== CAMPLR22A2D_LOCUS4271 coproporphyrinogen oxidase, Triticum aestivum [A0A1D5UJW2] ==

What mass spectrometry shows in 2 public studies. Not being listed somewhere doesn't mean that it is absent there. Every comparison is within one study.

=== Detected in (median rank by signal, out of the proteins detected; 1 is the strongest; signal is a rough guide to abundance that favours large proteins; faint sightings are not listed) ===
- wheat flour  rank 710 of 1900 (1 study)
- sourdough bread (microbial community with Triticum aestivum)  rank 870 of 1800 (1 study)
- root  rank 2100 of 6100 (1 study)